Title: Sus scrofa BVES blood vessel epicardial substance

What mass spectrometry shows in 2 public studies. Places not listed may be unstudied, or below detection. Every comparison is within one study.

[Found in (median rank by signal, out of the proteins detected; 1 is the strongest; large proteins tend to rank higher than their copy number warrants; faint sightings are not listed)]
- right ventricle | #810 of 5000 (1 study)
- left atrium | #890 of 5200 (1 study)
- left ventricle | #900 of 5000 (1 study)
- right atrium | #1000 of 5200 (1 study)
- longissimus dorsi muscle | #3400 of 5100 (1 study)

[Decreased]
- longissimus dorsi muscle of large-body Lijiang pigs | 6 months vs 0 months old, large-body Lijiang pigs | 1.8x (n=3)